**SPRY domain-containing protein 4 (Spryd4), Rattus norvegicus**

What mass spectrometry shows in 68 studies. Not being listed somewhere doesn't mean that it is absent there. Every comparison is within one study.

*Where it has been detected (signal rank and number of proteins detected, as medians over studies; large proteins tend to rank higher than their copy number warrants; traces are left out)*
  spermatids: #710 of 4200 (1 study)
  spermatocytes: #770 of 4300 (1 study)
  atrial cardiomyocytes: #790 of 4400 (1 study)
  right ventricle: #680 of 3200 (2 studies, 330 to 1000)
  Sertoli cells: #930 of 4400 (1 study)
  heart left ventricle: #830 of 3300 (4 studies, 660 to 1200)
  left ventricle: #1100 of 5400 (1 study)
  heart: #1100 of 3100 (12 studies, middle half 780 to 1200)
  kidney tubules: #1600 of 5900 (1 study)
  right atrium: #1600 of 5700 (1 study)
  left atrium: #1600 of 5600 (1 study)
  heart ventricle: #1000 of 2100 (1 study)
  skeletal muscle: #1300 of 3400 (1 study)
  prostate: #1400 of 3900 (1 study)
  glomerulus: #1900 of 6200 (1 study)
  oligodendrocyte precursor cells: #1400 of 3400 (1 study)
  muscle: #940 of 1400 (1 study)
  kidney: #1800 of 5100 (5 studies, 1500 to 2300)
  primitive heart tube: #2200 of 7100 (1 study)
  lateral septum: #1600 of 3800 (1 study)
  liver: #1500 of 3300 (12 studies, middle half 1300 to 1700)
  spinal dorsal horn: #1100 of 1700 (1 study)
  cardiomyocytes: #1700 of 4000 (3 studies, 1500 to 2500)
  RCS cells: #1600 of 3400 (1 study)
  cerebellar white matter: #1900 of 4900 (1 study)
  NR8383 cells: #2100 of 6000 (1 study)
  nucleus accumbens: #2300 of 5900 (2 studies, 2100 to 2400)
  spinal cord: #2200 of 5500 (4 studies, 2100 to 3400)
  heart primordium: #2600 of 7200 (1 study)
  bone marrow mesenchymal stromal cells: #2700 of 7300 (1 study)
  INS-1E cells: #3200 of 10000 (1 study)
  hippocampus: #2400 of 5600 (5 studies, 2100 to 3500)
  ovary: #1600 of 2400 (1 study)
  cerebellum molecular layer: #2300 of 5100 (1 study)
  testis: #1800 of 2900 (3 studies, 1600 to 1800)
  cultured neuronal cells: #2700 of 6300 (1 study)
  medial prefrontal cortex: #2300 of 4500 (1 study)
  neurointermediate lobe of pituitary: #2900 of 7400 (2 studies, 2500 to 3300)
  brain: #2100 of 3400 (4 studies, 1800 to 2800)
  frontal cortex: #2700 of 5800 (2 studies, 2300 to 3200)
  cerebral cortex: #2300 of 3900 (1 study)
  INS-1 cells: #2600 of 4600 (1 study)

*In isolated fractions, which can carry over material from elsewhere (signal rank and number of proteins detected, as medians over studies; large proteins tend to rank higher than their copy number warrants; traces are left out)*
  right ventricle, mitochondria: #400 of 2500 (1 study)
  INS-1E cells, membranes: #1900 of 9300 (1 study)

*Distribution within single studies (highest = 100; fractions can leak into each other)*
  right ventricle 100, left ventricle 79, right atrium 44, left atrium 41
  skeletal muscle 100, kidney 100, testis 79, lung 31
  fractions of INS-1E cells: membranes 100, whole 59, nucleus 25, cytoplasm 3

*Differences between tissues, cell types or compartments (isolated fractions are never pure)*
  cardiac fibroblasts vs cardiomyocytes, in Rattus norvegicus: quantified only in cardiomyocytes (n=3)
  cytoplasm vs total lysate, in Rattus norvegicus INS-1E cells: 33× lower (n=3)
  nucleus vs total lysate, in Rattus norvegicus INS-1E cells: 2.5× lower (n=3)
  left atrium vs left ventricle, in heart tissue of rats: 1.9× lower (n=3)
  lung vs kidney, in Rattus norvegicus: 3.4× lower (n=4)
  skeletal muscle vs liver, both fresh frozen, in Rattus norvegicus: 2.2× higher (n=4)
  right atrium vs right ventricle, in heart tissue of rats: 2.2× lower (n=3)